# Drosophila melanogaster GstE8, Glutathione S transferase E8, isoform A

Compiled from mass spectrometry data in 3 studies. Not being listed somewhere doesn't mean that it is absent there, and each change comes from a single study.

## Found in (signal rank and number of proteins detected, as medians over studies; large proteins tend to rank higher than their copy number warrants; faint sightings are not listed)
• S2R+ cells	rank 2900 of 4200 (1 study)
• testis	rank 3500 of 5700 (1 study)

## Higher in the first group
• fat body of third instar Drosophila melanogaster larvae; POLγ exonuclease-deficient mtDNA mutator vs tamas wild-type control: 12× (n=4)

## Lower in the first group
• Drosophila S2R+ cells; Fl(2)d knockdown vs lacZ control knockdown: 1.8× (n=4)